## Importin-4 (I79_008542) in Cricetulus griseus

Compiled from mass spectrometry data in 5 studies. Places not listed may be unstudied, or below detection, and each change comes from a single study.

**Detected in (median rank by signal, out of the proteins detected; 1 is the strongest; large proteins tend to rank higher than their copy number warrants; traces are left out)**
V79 cells | no. 350 of 2200 (1 study)
CHO-K1 cells | no. 500 of 3700 (4 studies, 180 to 720)
CHO-K1GS cells | no. 1600 of 4700 (1 study)